# ZEAMMB73_Zm00001d030373 – Enolase2, Zea mays

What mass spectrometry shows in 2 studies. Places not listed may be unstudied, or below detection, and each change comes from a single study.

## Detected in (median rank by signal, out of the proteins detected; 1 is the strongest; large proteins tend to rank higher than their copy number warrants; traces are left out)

• leaf; #44 of 1500 (1 study)
• embryo; #63 of 1700 (1 study)
• callus; #130 of 1400 (1 study)

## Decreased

• callus induced from immature embryo (one month) vs immature embryo — callus induced in culture from immature zygotic embryos of maize Tuxpeño VS-535 vs immature zygotic embryos of maize Tuxpeño VS-535 — 1.5-fold (n=3)